NEDD1 gamma-tubulin ring complex targeting factor (Nedd1), Rattus norvegicus

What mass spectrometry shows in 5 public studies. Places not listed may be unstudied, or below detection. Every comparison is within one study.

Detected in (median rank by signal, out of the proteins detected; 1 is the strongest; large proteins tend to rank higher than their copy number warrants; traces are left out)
- INS-1E cells [#3200 of 10000 (1 study)]
- spermatids [#2400 of 4200 (1 study)]
- primitive heart tube [#3300 of 7100 (1 study)]
- R28 cells [#2700 of 4200 (1 study)]
- spermatocytes [#2700 of 4300 (1 study)]
- heart primordium [#4000 of 7200 (1 study)]
- bone marrow mesenchymal stromal cells [#4800 of 7300 (1 study)]

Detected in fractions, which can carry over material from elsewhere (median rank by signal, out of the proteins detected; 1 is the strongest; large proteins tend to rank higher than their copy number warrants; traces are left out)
- INS-1E cells, nucleus [#2400 of 9300 (1 study)]
- INS-1E cells, membranes [#2400 of 9300 (1 study)]

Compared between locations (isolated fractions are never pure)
- nucleus vs total lysate [Rattus norvegicus INS-1E cells]: 1.5× higher (n=3)